## 5571322 – Uncharacterized protein, Aedes aegypti [Q16XA1]

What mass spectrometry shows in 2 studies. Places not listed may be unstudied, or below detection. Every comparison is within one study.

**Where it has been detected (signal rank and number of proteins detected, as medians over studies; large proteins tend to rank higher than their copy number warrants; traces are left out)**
  Aag-2 cells (Aedes aegypti with Chikungunya virus) — no. 800 of 1300 (1 study)
  Aag-2 cells — no. 900 of 1400 (1 study)
  testis (Aedes aegypti with Wolbachia pipientis) — no. 1200 of 2400 (1 study)

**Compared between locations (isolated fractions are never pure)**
  early embryo vs testis, in Aedes aegypti: 6.1x lower (n=3)